## Caenorhabditis elegans lpd-8 – LiPid Depleted

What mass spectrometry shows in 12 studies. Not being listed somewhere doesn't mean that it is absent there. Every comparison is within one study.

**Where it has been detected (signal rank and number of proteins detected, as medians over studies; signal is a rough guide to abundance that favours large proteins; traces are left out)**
- whole body  no. 1500 of 5100 (3 studies, 1400 to 2100)
- whole organism  no. 1400 of 3800 (3 studies, 1200 to 1700)
- gonad  no. 1500 of 2700 (1 study)
- whole animal  no. 2300 of 6000 (1 study)
- dauer larva  no. 2100 of 3100 (1 study)
- young adult  no. 2900 of 5200 (2 studies, 2700 to 3000)

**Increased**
- daf-2(e1370) vs wild type, both at day 15 of adulthood [whole adult C. elegans worms]: 4.6-fold (n=4)

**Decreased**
- adult day 5 vs adult day 1 [single whole adult Caenorhabditis elegans worms]: quantified only in Day 1 (n=11)
- day 15 vs day 1 of adulthood, wild type [whole adult C. elegans worms]: 5.5-fold (n=4)